# Caenorhabditis elegans hbs-1 (Tr-type G domain-containing protein)

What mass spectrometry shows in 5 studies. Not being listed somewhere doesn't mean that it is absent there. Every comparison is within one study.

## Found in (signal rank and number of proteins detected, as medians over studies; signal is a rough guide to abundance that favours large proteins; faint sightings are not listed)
- whole animal  no. 3100 of 5000 (3 studies, 2800 to 4100)

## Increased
- day 6 vs day 0, wild type [insoluble protein aggregates from Caenorhabditis elegans]: 1.7x (n=3)

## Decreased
- ufd-3 mutant vs wild type [whole Caenorhabditis elegans worms]: 2.4x (n=3)

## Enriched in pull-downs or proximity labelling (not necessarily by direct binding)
- DAF-16::TurboID pull-down vs control line pull-down, wild-type background [streptavidin pull-downs of biotinylated proteins from whole Caenorhabditis elegans animals]: 29x (n=3)